== DNA gyrase subunit A (gyrA) in Bacteroides thetaiotaomicron ==

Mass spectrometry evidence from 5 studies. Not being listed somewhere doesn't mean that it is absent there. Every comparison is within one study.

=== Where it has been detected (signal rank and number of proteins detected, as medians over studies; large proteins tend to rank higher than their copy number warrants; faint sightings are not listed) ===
• cultured cells	no. 300 of 1900 (4 studies, 79 to 420)
• cultured cells (Bacteroides thetaiotaomicron with Agathobacter rectalis)	no. 500 of 2000 (1 study)

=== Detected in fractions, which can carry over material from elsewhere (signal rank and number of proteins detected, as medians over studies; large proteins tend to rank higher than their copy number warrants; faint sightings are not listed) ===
• cultured cells, membranes	no. 720 of 3200 (1 study)